**RSR1 (Ras-related protein RSR1), Saccharomyces cerevisiae**

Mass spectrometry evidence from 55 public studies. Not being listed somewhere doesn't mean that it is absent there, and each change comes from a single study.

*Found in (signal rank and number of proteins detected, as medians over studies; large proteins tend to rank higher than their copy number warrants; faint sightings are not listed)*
- cultured cells	no. 1600 of 3400 (52 studies, middle half 1100 to 1900)

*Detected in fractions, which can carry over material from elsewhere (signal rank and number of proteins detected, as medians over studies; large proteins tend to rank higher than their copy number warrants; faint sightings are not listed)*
- cultured cells, carbonate-washed membranes	no. 190 of 2900 (1 study)
- cultured cells, ER membranes, Rtn1 immunoisolation	no. 280 of 1600 (1 study)
- cultured cells, crude membranes	no. 430 of 3500 (1 study)
- cultured cells, vacuoles	no. 440 of 2000 (1 study)
- cultured cells, mitochondria	no. 760 of 3500 (2 studies, 560 to 970)
- cultured cells, ER membranes, Elo3 immunoisolation	no. 620 of 2100 (1 study)
- cultured cells, 6,000 g pellet	no. 950 of 4000 (1 study)
- cultured cells, chromatin	no. 980 of 4000 (1 study)
- cultured cells, 1,000 g pellet	no. 1100 of 3900 (1 study)
- cultured cells, 3,000 g pellet	no. 1100 of 3900 (1 study)
- cultured cells, 12,000 g pellet	no. 1100 of 3600 (1 study)

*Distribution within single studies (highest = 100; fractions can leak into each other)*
- fractions of cultured cells: ER membranes, Rtn1 immunoisolation 100, carbonate-washed membranes 69, crude membranes 37, whole 19
- fractions of cultured cells: 3,000 g pellet 100, 6,000 g pellet 99, 1,000 g pellet 95, 12,000 g pellet 61, down to cytosol 2

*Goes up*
- Saccharomyces cerevisiae chemostat cultures at dilution rate 0.2 per hour | nitrogen limitation (C/N 30) vs carbon limitation | 1.8× (n=2)
- Saccharomyces cerevisiae chemostat cultures at dilution rate 0.2 per hour | nitrogen limitation (C/N 50) vs carbon limitation | 2.5× (n=2)
- Saccharomyces cerevisiae chemostat cultures at dilution rate 0.2 per hour | nitrogen limitation (C/N 115) vs carbon limitation | 3.4× (n=2)
- Saccharomyces cerevisiae cells | 2 h recovery vs YPE growth, wild type | 1.5× (n=3)

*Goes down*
- Saccharomyces cerevisiae cells | ethanol vs glucose as carbon source, wild type | 1.9× (n=4)

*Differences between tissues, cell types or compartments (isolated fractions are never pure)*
- Saccharomyces cerevisiae cells expressing Elo3 bait grown in SCD complete medium | Elo3-isolated ER membranes vs whole cell lysate | 2.7× higher (n=3)
- Saccharomyces cerevisiae cells expressing Rtn1 bait grown in SCD complete medium | Rtn1-isolated ER membranes vs whole cell lysate | 2.6× higher (n=3)

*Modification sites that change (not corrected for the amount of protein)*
- S190 phosphorylation (P13856): Saccharomyces cerevisiae cells grown in synthetic dextrose complete medium | rapamycin for 1 h vs untreated, in npr1 deletion cells | 1.7× higher (n=3)
- S220 phosphorylation (P13856): Saccharomyces cerevisiae wild-type cells grown in synthetic dextrose complete medium | nitrogen starvation vs exponential growth, wild type | 8.7× higher (n=6)
- T230 phosphorylation (P13856): Saccharomyces cerevisiae cells grown in synthetic dextrose complete medium | rapamycin for 1 h vs untreated, in npr1 deletion cells | 1.7× higher (n=3)